## Proteins captured with 7SK snRNA by antisense oligonucleotide pull-down from mouse NSC-34 cell lysate

7SK is an abundant noncoding small nuclear RNA. Bound by its core proteins Larp7 and Mepce, it holds the transcription elongation factor P-TEFb inactive together with HEXIM1; it can also form separate particles with hnRNP proteins. Lysate of NSC-34 cells, a mouse motor neuron-like hybrid line, was incubated with a biotinylated RNA oligonucleotide complementary to 7SK. Captured material was collected on streptavidin beads and compared with pull-downs using a scrambled control oligonucleotide.

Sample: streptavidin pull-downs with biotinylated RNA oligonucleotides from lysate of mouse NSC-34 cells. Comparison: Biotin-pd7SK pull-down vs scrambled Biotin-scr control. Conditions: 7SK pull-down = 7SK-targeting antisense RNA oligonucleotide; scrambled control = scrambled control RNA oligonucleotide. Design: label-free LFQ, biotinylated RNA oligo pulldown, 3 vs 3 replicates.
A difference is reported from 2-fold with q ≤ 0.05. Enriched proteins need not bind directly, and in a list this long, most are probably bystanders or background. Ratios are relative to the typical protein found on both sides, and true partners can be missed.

Of 1336 proteins compared, 329 were enriched.

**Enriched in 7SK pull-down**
* Cwf19l1 – CWF19-like protein 1 | 7900×, 3/3 agree
* Prkrip1 – PRKR-interacting protein 1 | 870×, 3/3 agree
* Eef1e1 – Eukaryotic translation elongation factor 1 epsilon-1 | 700×, 3/3 agree
* Aimp1 – Aminoacyl tRNA synthase complex-interacting multifunctional protein 1 | 630×, 3/3 agree
* Mars1 – Methionine--tRNA ligase, cytoplasmic | 320×, 3/3 agree
* Eprs1 – Bifunctional glutamate/proline--tRNA ligase | 300×, 3/3 agree
* Mepce – 7SK snRNA methylphosphate capping enzyme | 260×, 3/3 agree
* Lars1 – Leucine--tRNA ligase, cytoplasmic | 250×, 3/3 agree
* Kars1 – Lysine--tRNA ligase | 210×, 3/3 agree
* Dars1 – Aspartate--tRNA ligase, cytoplasmic | 210×, 3/3 agree
* Iars1 – Isoleucine--tRNA ligase, cytoplasmic | 200×, 3/3 agree
* Aimp2 – Aminoacyl tRNA synthase complex-interacting multifunctional protein 2 | 170×, 3/3 agree
* Qars1 – Glutamine--tRNA ligase | 160×, 3/3 agree
* Blm – RecQ-like DNA helicase BLM | 90×, 3/3 agree
* Dst – Dystonin | 79×, 3/3 agree
* Hmmr – Hyaluronan mediated motility receptor | 75×, 3/3 agree
* Celf1 – CUGBP Elav-like family member 1 | 71×, 3/3 agree
* Pip5k1a – Phosphatidylinositol 4-phosphate 5-kinase type-1 alpha | 69×, 3/3 agree
* Rars1 – Arginine--tRNA ligase, cytoplasmic | 64×, 3/3 agree
* Samd4b – Protein Smaug homolog 2 | 59×, 3/3 agree
* Polr1g – DNA-directed RNA polymerase I subunit RPA34 | 53×, 3/3 agree
* Dhx58 – ATP-dependent RNA helicase DHX58 | 50×, 3/3 agree
* Rrbp1 – Ribosome-binding protein 1 | 48×, 3/3 agree
* Spats2 – Spermatogenesis-associated serine-rich protein 2 | 42×, 3/3 agree
* Tars1 – Threonine--tRNA ligase 1, cytoplasmic | 42×, 3/3 agree
* Eri1 – 3'-5' exoribonuclease 1 | 37×, 3/3 agree
* Mbnl2 – Muscleblind-like protein 2 | 36×, 3/3 agree
* Srbd1 – S1 RNA-binding domain-containing protein 1 | 36×, 3/3 agree
* Larp7 – La-related protein 7 | 30×, 3/3 agree
* Polr1a – DNA-directed RNA polymerase I subunit RPA1 | 29×, 3/3 agree
* Ilf2 – Interleukin enhancer-binding factor 2 | 29×, 3/3 agree
* Ktn1 – Kinectin 1 | 27×, 3/3 agree
* Eloa – Elongin-A | 27×, 3/3 agree
* Znf281 – Zinc finger protein 281 | 27×, 3/3 agree
* Mideas – Mitotic deacetylase associated SANT domain protein | 24×, 3/3 agree
* Eefsec – Selenocysteine-specific elongation factor | 24×, 3/3 agree
* Rfc5 – Replication factor C subunit 5 | 21×, 3/3 agree
* Angel2 – Protein angel homolog 2 | 20×, 3/3 agree
* Rbm19 – Probable RNA-binding protein 19 | 20×, 3/3 agree
* Prkra – Interferon-inducible double-stranded RNA-dependent protein kinase activator A | 20×, 3/3 agree
* Tfb1m – Dimethyladenosine transferase 1, mitochondrial | 19×, 3/3 agree
* Polr1e – DNA-directed RNA polymerase I subunit RPA49 | 18×, 3/3 agree
* Znf830 – Zinc finger protein 830 | 17×, 3/3 agree
* Znhit6 – Box C/D snoRNA protein 1 | 17×, 3/3 agree
* Dgcr8 – Microprocessor complex subunit DGCR8 | 17×, 3/3 agree
* Myh4 – Myosin-4 | 16×, 3/3 agree
* Tut4 – Terminal uridylyltransferase 4 | 16×, 3/3 agree
* Adarb1 – Double-stranded RNA-specific editase 1 | 15×, 3/3 agree
* Polrmt – DNA-directed RNA polymerase, mitochondrial | 15×, 3/3 agree
* Cpsf2 – Cleavage and polyadenylation specificity factor subunit 2 | 15×, 3/3 agree
* Xrn2 – 5'-3' exoribonuclease 2 | 15×, 3/3 agree
* Trim25 – E3 ubiquitin/ISG15 ligase TRIM25 | 14×, 3/3 agree
* Rfc4 – Replication factor C subunit 4 | 14×, 3/3 agree
* Tsnax – Translin-associated protein X | 13×, 3/3 agree
* Rsbn1l – Round spermatid basic protein 1-like | 13×, 3/3 agree
* Rc3h2 – Roquin-2 | 13×, 3/3 agree
* Tarbp2 – RISC-loading complex subunit TARBP2 | 12×, 3/3 agree
* Ppie – Peptidyl-prolyl cis-trans isomerase E | 12×, 3/3 agree
* Tent2 – Poly(A) RNA polymerase GLD2 | 12×, 3/3 agree
* Toe1 – Target of EGR1 protein 1 | 12×, 3/3 agree
* Xab2 – Pre-mRNA-splicing factor SYF1 | 12×, 3/3 agree
* Rbm39 – RNA-binding protein 39 | 12×, 3/3 agree
* Sart3 – Spliceosome associated factor 3, U4/U6 recycling protein | 11×, 3/3 agree
* Map1a – Microtubule-associated protein 1A | 11×, 3/3 agree
* Znf629 – Zinc finger protein 629 | 11×, 3/3 agree
* Rsbn1 – Lysine-specific demethylase 9 | 11×, 3/3 agree
* Rfc1 – Replication factor C subunit 1 | 11×, 3/3 agree
* Zfc3h1 – Zinc finger, C3H1-type containing | 11×, 3/3 agree
* Rfc3 – Replication factor C subunit 3 | 11×, 3/3 agree
* Knop1 – Lysine-rich nucleolar protein 1 | 11×, 3/3 agree
* Isg20l2 – Interferon-stimulated 20 kDa exonuclease-like 2 | 10×, 3/3 agree
* Hnrnpa1 – Heterogeneous nuclear ribonucleoprotein A1 | 10×, 3/3 agree
* Yars1 – Tyrosine--tRNA ligase, cytoplasmic | 10×, 3/3 agree
* Snrpb – Small nuclear ribonucleoprotein-associated protein B | 9.7×, 3/3 agree
* Cpsf1 – Cleavage and polyadenylation specificity factor subunit 1 | 9.7×, 3/3 agree
* Ebf3/Ebf1 – Transcription factor COE3 | 9.2×, 3/3 agree
* Rexo4 – RNA exonuclease 4 | 8.9×, 3/3 agree
* Stau1 – Double-stranded RNA-binding protein Staufen homolog 1 | 8.8×, 3/3 agree
* Mark2 – Serine/threonine-protein kinase MARK2 | 8.8×, 3/3 agree
* Prrc2a – Protein PRRC2A | 8.7×, 3/3 agree
* Kif23 – Kinesin-like protein KIF23 | 8.5×, 3/3 agree
* Gtf3c1 – General transcription factor 3C polypeptide 1 | 8.3×, 3/3 agree
* Cbx4 – E3 SUMO-protein ligase CBX4 | 8.2×, 3/3 agree
* Dnajc9 – DnaJ homolog subfamily C member 9 | 8×, 3/3 agree
* Snrpa1 – U2 small nuclear ribonucleoprotein A' | 8×, 3/3 agree
* Aqr – RNA helicase aquarius | 8×, 3/3 agree
* Hsd17b12 – Very-long-chain 3-oxoacyl-CoA reductase | 7.9×, 3/3 agree
* Trim56 – E3 ubiquitin-protein ligase TRIM56 | 7.9×, 3/3 agree
* Snrpf – Small nuclear ribonucleoprotein F | 7.7×, 3/3 agree
* Tcof1 – Treacle ribosome biogenesis factor 1 | 7.6×, 3/3 agree
* Gnl2 – Nucleolar GTP-binding protein 2 | 7.6×, 3/3 agree
* Phax – Phosphorylated adapter RNA export protein | 7.5×, 3/3 agree
* Dimt1 – Dimethyladenosine transferase | 7.4×, 3/3 agree
* Zfr – Zinc finger RNA-binding protein | 7.4×, 3/3 agree
* Gtf3c5 – General transcription factor 3C polypeptide 5 | 7.4×, 3/3 agree
* Ptbp1 – Polypyrimidine tract-binding protein 1 | 7.4×, 3/3 agree
* Fubp1 – Far upstream element-binding protein 1 | 7.4×, 3/3 agree
* Cep170 – Centrosomal protein of 170 kDa | 7.3×, 3/3 agree
* Purb – Transcriptional regulator protein Pur-beta | 7.2×, 3/3 agree
* Tut7 – Terminal uridylyltransferase 7 | 7.2×, 3/3 agree
* Dido1 – Death-inducer obliterator 1 | 7.1×, 3/3 agree
* Plk1 – Serine/threonine-protein kinase PLK1 | 7×, 3/3 agree
* Zc3h7b – Zinc finger CCCH type containing 7B | 6.9×, 3/3 agree
* Wdr33 – pre-mRNA 3' end processing protein WDR33 | 6.9×, 3/3 agree
* Prrc2c – Protein PRRC2C | 6.9×, 3/3 agree
* Bbx – HMG box transcription factor BBX | 6.9×, 3/3 agree
* Bcas2 – Pre-mRNA-splicing factor SPF27 | 6.8×, 3/3 agree
* Cdkn2aip – CDKN2A-interacting protein | 6.8×, 3/3 agree
* Utp20 – Small subunit processome component 20 homolog | 6.7×, 3/3 agree
* Strbp – Spermatid perinuclear RNA-binding protein | 6.6×, 3/3 agree
* Mybbp1a – Myb-binding protein 1A | 6.3×, 3/3 agree
* Polr1b – DNA-directed RNA polymerase I subunit RPA2 | 6.3×, 3/3 agree
* G3bp2 – Ras GTPase-activating protein-binding protein 2 | 6.3×, 3/3 agree
* Ythdc2 – 3'-5' RNA helicase YTHDC2 | 6.2×, 3/3 agree
* Gpatch4 – G patch domain-containing protein 4 | 6.2×, 3/3 agree
* Snrpb2 – U2 small nuclear ribonucleoprotein B'' | 6.2×, 3/3 agree
* Phc2 – Polyhomeotic-like protein 2 | 6.1×, 3/3 agree
* Tfam – Transcription factor A, mitochondrial | 6.1×, 3/3 agree
* Rrp1b – Ribosomal RNA processing protein 1 homolog B | 6.1×, 3/3 agree
* Mark3 – MAP/microtubule affinity-regulating kinase 3 | 6.1×, 3/3 agree
* Ncl – Nucleolin | 6×, 3/3 agree
* H1f10 – H1 histone family, member X | 5.9×, 3/3 agree
* Smn1 – Survival motor neuron protein | 5.9×, 3/3 agree
* Dnttip1 – Deoxynucleotidyltransferase terminal-interacting protein 1 | 5.9×, 2/2 agree
* Rcl1 – RNA 3'-terminal phosphate cyclase-like protein | 5.7×, 3/3 agree
* Srfbp1 – Serum response factor-binding protein 1 | 5.7×, 3/3 agree
* Plrg1 – Pleiotropic regulator 1 | 5.6×, 3/3 agree
* Ddx56 – Probable ATP-dependent RNA helicase DDX56 | 5.6×, 3/3 agree
* Grwd1 – Glutamate-rich WD repeat-containing protein 1 | 5.5×, 3/3 agree
* Gtpbp1 – GTP-binding protein 1 | 5.5×, 3/3 agree
* Trmt1l – tRNA (guanine(27)-N(2))-dimethyltransferase | 5.5×, 3/3 agree
* Ddx20 – Probable ATP-dependent RNA helicase DDX20 | 5.5×, 3/3 agree
* Snrpd2 – Small nuclear ribonucleoprotein Sm D2 | 5.4×, 3/3 agree
* Morf4l2 – Mortality factor 4-like protein 2 | 5.3×, 3/3 agree
* Syncrip – Heterogeneous nuclear ribonucleoprotein Q | 5.2×, 3/3 agree
* Adar – Double-stranded RNA-specific adenosine deaminase | 5.2×, 3/3 agree
* Bms1 – BMS1 homolog, ribosome assembly protein (Yeast) | 5.2×, 3/3 agree
* Cpsf3 – Cleavage and polyadenylation specificity factor subunit 3 | 5×, 3/3 agree
* Cpsf4 – Cleavage and polyadenylation specificity factor subunit 4 | 5×, 3/3 agree
* Hnrnpab – Heterogeneous nuclear ribonucleoprotein A/B | 4.9×, 3/3 agree
* Rfc2 – Replication factor C subunit 2 | 4.9×, 3/3 agree
* Herc2 – E3 ubiquitin-protein ligase HERC2 | 4.9×, 3/3 agree
* Mphosph10 – U3 small nucleolar ribonucleoprotein protein MPP10 | 4.8×, 3/3 agree
* Hnrnpr – Heterogeneous nuclear ribonucleoprotein Q | 4.8×, 3/3 agree
* Srpk1 – SRSF protein kinase 1 | 4.7×, 3/3 agree
* Pura – Transcriptional activator protein Pur-alpha | 4.7×, 3/3 agree
* Cwf19l2 – CWF19-like protein 2 | 4.7×, 3/3 agree
* Dicer1 – Endoribonuclease Dicer | 4.6×, 3/3 agree
* Ppan – Suppressor of SWI4 1 homolog | 4.6×, 3/3 agree
* Map7d1 – MAP7 domain-containing protein 1 | 4.6×, 3/3 agree
* Rrp12 – RRP12-like protein | 4.6×, 3/3 agree
* Snrpd3 – Small nuclear ribonucleoprotein Sm D3 | 4.5×, 3/3 agree
* Msi2 – RNA-binding protein Musashi homolog 2 | 4.5×, 3/3 agree
* Ilf3 – Interleukin enhancer-binding factor 3 | 4.4×, 3/3 agree
* Rbbp6 – E3 ubiquitin-protein ligase RBBP6 | 4.4×, 3/3 agree
* Znfx1 – NFX1-type zinc finger-containing protein 1 | 4.3×, 3/3 agree
* Utp23 – rRNA-processing protein UTP23 homolog | 4.3×, 3/3 agree
* Exosc10 – Exosome complex component 10 | 4.2×, 3/3 agree
* Ccdc137 – Coiled-coil domain-containing protein 137 | 4.2×, 3/3 agree
* Hsd17b10 – 3-hydroxyacyl-CoA dehydrogenase type-2 | 4.1×, 3/3 agree
* Ckap4 – Cytoskeleton-associated protein 4 | 4.1×, 3/3 agree
* Snrpd1 – Small nuclear ribonucleoprotein Sm D1 | 4×, 3/3 agree
* Cdc5l – Cell division cycle 5-like protein | 3.9×, 3/3 agree
* Utp3 – Something about silencing protein 10 | 3.9×, 3/3 agree
* Alyref/Alyref2 – THO complex subunit 4 | 3.9×, 3/3 agree
* Vdac1 – Non-selective voltage-gated ion channel VDAC1 | 3.9×, 3/3 agree
* Trim28 – Transcription intermediary factor 1-beta | 3.9×, 3/3 agree
* U2af2 – Splicing factor U2AF 65 kDa subunit | 3.8×, 3/3 agree
* Rbm27 – RNA-binding protein 27 | 3.8×, 3/3 agree
* Hcfc1 – Host cell factor 1 | 3.8×, 3/3 agree
* Tbl2 – Transducin beta-like protein 2 | 3.7×, 3/3 agree
* Fkbp5 – Peptidyl-prolyl cis-trans isomerase FKBP5 | 3.7×, 3/3 agree
* Rsl1d1 – Ribosomal L1 domain-containing protein 1 | 3.6×, 3/3 agree
* Mtcl3 – Microtubule cross-linking factor 3 | 3.6×, 3/3 agree
* RtcA – RNA 3'-terminal phosphate cyclase | 3.6×, 3/3 agree
* Isy1 – Pre-mRNA-splicing factor ISY1 homolog | 3.5×, 3/3 agree
* Prpf19 – Pre-mRNA-processing factor 19 | 3.5×, 3/3 agree
* Gemin5 – Gem-associated protein 5 | 3.4×, 3/3 agree
* Trmt10c – tRNA methyltransferase 10 homolog C | 3.4×, 3/3 agree
* Prc1 – Protein regulator of cytokinesis 1 | 3.4×, 3/3 agree
* Gemin4 – Gem (Nuclear organelle) associated protein 4 | 3.4×, 3/3 agree
* Hjurp – Holliday junction recognition protein | 3.3×, 3/3 agree
* Slx9 – Ribosome biogenesis protein SLX9 homolog | 3.3×, 3/3 agree
* Plod2 – Procollagen-lysine,2-oxoglutarate 5-dioxygenase 2 | 3.3×, 3/3 agree
* Celf6 – CUGBP Elav-like family member 6 | 3.3×, 3/3 agree
* Iqgap1 – Ras GTPase-activating-like protein IQGAP1 | 3.2×, 3/3 agree
* Coil – Coilin | 3.2×, 3/3 agree
* Zc3hav1 – Zinc finger CCCH-type antiviral protein 1 | 3.1×, 3/3 agree
* Tefm – Transcription elongation factor, mitochondrial | 3.1×, 3/3 agree
* Rbm14 – RNA-binding protein 14 | 3.1×, 3/3 agree
* Plod1 – Procollagen-lysine,2-oxoglutarate 5-dioxygenase 1 | 3.1×, 3/3 agree
* Top1 – DNA topoisomerase 1 | 3×, 3/3 agree
* Srsf3 – Serine/arginine-rich splicing factor 3 | 3×, 3/3 agree
* Dhx36 – ATP-dependent DNA/RNA helicase DHX36 | 3×, 3/3 agree
* Arhgef2 – Rho guanine nucleotide exchange factor 2 | 3×, 3/3 agree
* Clp1 – Polyribonucleotide 5'-hydroxyl-kinase Clp1 | 3×, 3/3 agree
* Srrm1 – Serine/arginine repetitive matrix protein 1 | 3×, 3/3 agree
* Ddx18 – ATP-dependent RNA helicase DDX18 | 3×, 3/3 agree
* Suz12 – Polycomb protein Suz12 | 2.9×, 3/3 agree
* Wdr3 – WD repeat-containing protein 3 | 2.9×, 3/3 agree
* Pgam5 – Serine/threonine-protein phosphatase PGAM5, mitochondrial | 2.9×, 3/3 agree
* Dhx57 – Putative ATP-dependent RNA helicase DHX57 | 2.9×, 3/3 agree
* Chd3 – Chromodomain helicase DNA binding protein 3 | 2.8×, 3/3 agree
* Gtf3c4 – General transcription factor 3C polypeptide 4 | 2.8×, 3/3 agree
* Gar1 – H/ACA ribonucleoprotein complex subunit 1 | 2.8×, 3/3 agree
* Myo9b – Unconventional myosin-IXb | 2.8×, 3/3 agree
* Matr3 – Matrin-3 | 2.7×, 3/3 agree
* Hnrnpa0 – Heterogeneous nuclear ribonucleoprotein A0 | 2.7×, 3/3 agree
* Pcnp – PEST proteolytic signal-containing nuclear protein | 2.7×, 3/3 agree
* U2surp – U2 snRNP-associated SURP motif-containing protein | 2.7×, 3/3 agree
* Fubp3 – Far upstream element (FUSE) binding protein 3 | 2.7×, 3/3 agree
* Srp68 – Signal recognition particle subunit SRP68 | 2.7×, 3/3 agree
* Ifit1 – Antiviral innate immune response effector IFIT1 | 2.7×, 3/3 agree
* Marf1 – Meiosis regulator and mRNA stability factor 1 | 2.6×, 2/2 agree
* Dhx30 – ATP-dependent RNA helicase DHX30 | 2.6×, 3/3 agree
* Srpk2 – SRSF protein kinase 2 | 2.6×, 3/3 agree
* Mtdh – Protein LYRIC | 2.6×, 3/3 agree
* Fip1l1 – Pre-mRNA 3'-end-processing factor FIP1 | 2.6×, 3/3 agree
* Ddx21 – Nucleolar RNA helicase 2 | 2.5×, 3/3 agree
* Ttn – Titin | 2.5×, 3/3 agree
* Exog – Nuclease EXOG, mitochondrial | 2.5×, 3/3 agree
* Trip12 – E3 ubiquitin-protein ligase TRIP12 | 2.4×, 3/3 agree
* Ddx10 – Probable ATP-dependent RNA helicase DDX10 | 2.4×, 3/3 agree
* Msi1 – RNA-binding protein Musashi homolog 1 | 2.4×, 3/3 agree
* Taok1 – Serine/threonine-protein kinase TAO1 | 2.4×, 3/3 agree
* Nip7 – 60S ribosome subunit biogenesis protein NIP7 homolog | 2.4×, 2/2 agree
* Utp15 – U3 small nucleolar RNA-associated protein 15 homolog | 2.4×, 3/3 agree
* Rps19bp1 – Active regulator of SIRT1 | 2.4×, 3/3 agree
* RO60 – RNA-binding protein Ro60 | 2.3×, 3/3 agree
* Gnl3l – Guanine nucleotide-binding protein-like 3-like protein | 2.3×, 3/3 agree
* Uba1 – Ubiquitin-like modifier-activating enzyme 1 | 2.3×, 3/3 agree
* Myef2 – Myelin expression factor 2 | 2.3×, 3/3 agree
* Rdh13 – Retinol dehydrogenase 13 | 2.3×, 3/3 agree
* Smndc1 – Survival of motor neuron-related-splicing factor 30 | 2.3×, 2/2 agree
* Srp72 – Signal recognition particle subunit SRP72 | 2.3×, 3/3 agree
* Eif2ak2 – Interferon-induced, double-stranded RNA-activated protein kinase | 2.2×, 3/3 agree
* Ube2n – Ubiquitin-conjugating enzyme E2 N | 2.2×, 3/3 agree
* Zc3h11a – Zinc finger CCCH domain-containing protein 11A | 2.2×, 3/3 agree
* Csnk2a1 – Casein kinase II subunit alpha | 2.2×, 3/3 agree
* Sgpl1 – Sphingosine-1-phosphate lyase 1 | 2.2×, 3/3 agree
* Mtcl1 – Microtubule cross-linking factor 1 | 2.2×, 3/3 agree
* Nifk – MKI67 FHA domain-interacting nucleolar phosphoprotein | 2.2×, 3/3 agree
* Wdr6 – tRNA (34-2'-O)-methyltransferase regulator WDR6 | 2.2×, 3/3 agree
* Ubtf – Nucleolar transcription factor 1 | 2.1×, 3/3 agree
* Rims2 – Regulating synaptic membrane exocytosis protein 2 | 2.1×, 3/3 agree
* Ate1 – Arginyl-tRNA--protein transferase 1 | 2.1×, 3/3 agree
* Bud13 – BUD13 homolog | 2.1×, 2/2 agree
* Elavl1 – ELAV-like protein 1 | 2.1×, 3/3 agree
* Eloc – Elongin-C | 2.1×, 3/3 agree
* Cdc42bpa – Serine/threonine-protein kinase MRCK alpha | 2.1×, 3/3 agree
* Nufip2 – FMR1-interacting protein NUFIP2 | 2.1×, 3/3 agree
* Hnrnpa3 – Heterogeneous nuclear ribonucleoprotein A3 | 2.1×, 3/3 agree
* Eef1d – Elongation factor 1-delta | 2.1×, 3/3 agree
* Elavl2 – ELAV-like protein 2 | 2.1×, 3/3 agree
* Tsen54 – tRNA-splicing endonuclease subunit Sen54 | 2.1×, 3/3 agree
* Prp4k – Serine/threonine-protein kinase PRP4 homolog | 2×, 3/3 agree

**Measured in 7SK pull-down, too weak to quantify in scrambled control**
* Tars3 – Threonine--tRNA ligase 2, cytoplasmic | 3/3 replicates
* Zc3h10 – Zinc finger CCCH domain-containing protein 10 | 3/3 replicates
* Cmtr2 – Cap-specific mRNA (nucleoside-2'-O-)-methyltransferase 2 | 3/3 replicates
* Dbr1 – Lariat debranching enzyme | 3/3 replicates
* Thumpd2 – U6 snRNA (guanine-N(2))-methyltransferase THUMPD2 | 3/3 replicates
* Znf385a – Zinc finger protein 385A | 3/3 replicates
* Hexim1 – Protein HEXIM1 | 3/3 replicates
* Dus3l – tRNA-dihydrouridine(47) synthase [NAD(P)(+)]-like | 3/3 replicates
* Srp14 – Signal recognition particle 14 kDa protein | 3/3 replicates
* Rtn3 – Reticulon-3 | 3/3 replicates
* Phox2b – Paired mesoderm homeobox protein 2B | 3/3 replicates
* Imp4 – U3 small nucleolar ribonucleoprotein protein IMP4 | 3/3 replicates
* Impdh2 – Inosine-5'-monophosphate dehydrogenase 2 | 3/3 replicates
* Trex1 – Three-prime repair exonuclease 1 | 3/3 replicates
* Cdk9 – Cyclin-dependent kinase 9 | 3/3 replicates
* Snupn – Snurportin-1 | 3/3 replicates
* Ccnt1 – Cyclin-T1 | 3/3 replicates
* Kifc1 – Kinesin-like protein KIFC1 | 3/3 replicates
* Myl11 – Myosin regulatory light chain 11 | 3/3 replicates
* Recql4 – ATP-dependent DNA helicase Q4 | 3/3 replicates
* Rhot1 – Mitochondrial Rho GTPase 1 | 3/3 replicates
* Polr2h – DNA-directed RNA polymerases I, II, and III subunit RPABC3 | 3/3 replicates
* Pvalb – Parvalbumin alpha | 3/3 replicates
* Sgta – Small glutamine-rich tetratricopeptide repeat-containing protein alpha | 3/3 replicates
* Myl12b/Myl9 – Myosin regulatory light chain 12B | 3/3 replicates
* Zfp346 – Zinc finger protein 346 | 3/3 replicates
* Tmem214 – Transmembrane protein 214 | 3/3 replicates
* Mrpl21 – Large ribosomal subunit protein bL21m | 3/3 replicates
* Vezf1 – Vascular endothelial zinc finger 1 | 3/3 replicates
* Myl1 – Myosin light chain 1/3, skeletal muscle isoform | 3/3 replicates
* Drosha – Ribonuclease 3 | 3/3 replicates
* Dstyk – Dual serine/threonine and tyrosine protein kinase | 3/3 replicates
* Polr1h – DNA-directed RNA polymerase I subunit RPA12 | 3/3 replicates
* Nol12 – Nucleolar protein 12 | 3/3 replicates
* Zmat3 – Zinc finger matrin-type protein 3 | 3/3 replicates
* Sccpdh – Saccharopine dehydrogenase-like oxidoreductase | 3/3 replicates
* Ctcf – Transcriptional repressor CTCF | 3/3 replicates
* Taf1c – TATA box-binding protein-associated factor RNA polymerase I subunit C | 3/3 replicates
* Ddx55 – ATP-dependent RNA helicase DDX55 | 3/3 replicates
* Fam111a – Serine protease FAM111A | 3/3 replicates
* Mplkip – M-phase-specific PLK1-interacting protein | 3/3 replicates
* Card6 – Caspase recruitment domain family, member 6 | 3/3 replicates
* Zfp358 – Zinc finger protein 358 | 3/3 replicates
* Ckm – Creatine kinase M-type | 3/3 replicates
* Ppp1r10 – Serine/threonine-protein phosphatase 1 regulatory subunit 10 | 3/3 replicates
* Polr2l – DNA-directed RNA polymerases I, II, and III subunit RPABC5 | 3/3 replicates
* Aff4 – AF4/FMR2 family member 4 | 3/3 replicates
* Ext2 – Exostosin-2 | 3/3 replicates
* Cnot4 – CCR4-NOT transcription complex subunit 4 | 3/3 replicates
* Emg1 – Ribosomal RNA small subunit methyltransferase NEP1 | 3/3 replicates
* Reep4 – Receptor expression-enhancing protein 4 | 3/3 replicates
* Tnnt3 – Troponin T, fast skeletal muscle | 3/3 replicates
* Taf1b – TATA box-binding protein-associated factor RNA polymerase I subunit B | 3/3 replicates
* Nusap1 – Nucleolar and spindle-associated protein 1 | 3/3 replicates
* Ckap2l – Cytoskeleton-associated protein 2-like | 3/3 replicates
* Myh1 – Myosin-1 | 3/3 replicates
* Nsun5 – 28S rRNA (cytosine-C(5))-methyltransferase | 3/3 replicates
* Ell – RNA polymerase II elongation factor ELL | 3/3 replicates
* Wdr76 – WD repeat-containing protein 76 | 3/3 replicates
* Rexo1 – RNA exonuclease 1 homolog | 3/3 replicates
* Slirp – SRA stem-loop-interacting RNA-binding protein, mitochondrial | 3/3 replicates
* Taf9 – Transcription initiation factor TFIID subunit 9 | 3/3 replicates
* Rpl7l1 – Large ribosomal subunit protein uL30-like 1 | 3/3 replicates
* Ccnk – Cyclin-K | 3/3 replicates
* Znhit3 – Zinc finger HIT domain-containing protein 3 | 3/3 replicates
* Pxdn – Peroxidasin homolog | 3/3 replicates
* Nop9 – Nucleolar protein 9 | 3/3 replicates
* Pfkl – ATP-dependent 6-phosphofructokinase, liver type | 3/3 replicates
* Taf6l – TAF6-like RNA polymerase II p300/CBP-associated factor-associated factor 65 kDa subunit 6L | 3/3 replicates
* Bdp1 – Transcription factor TFIIIB component B'' homolog | 3/3 replicates
* Tagln2 – Transgelin-2 | 3/3 replicates
* Adamts4 – A disintegrin and metalloproteinase with thrombospondin motifs 4 | 3/3 replicates
* Qki – KH domain-containing RNA-binding protein QKI | 3/3 replicates

The 7SK core proteins Mepce and Larp7, together with HEXIM1, are among the enriched proteins, which shows that 7SK particles were captured. A large group of enriched proteins belongs to the cytoplasmic multi-aminoacyl-tRNA synthetase complex (Eprs1, Mars1, Lars1, Kars1, Dars1, Iars1, Qars1, Rars1, Aimp1, Aimp2, Eef1e1); this may reflect 7SK-independent capture of tRNA-bound complexes and should be interpreted cautiously. Very large enrichment ratios arise mainly because these proteins are barely detected with the scrambled oligonucleotide, so they do not show how much of each protein was bound.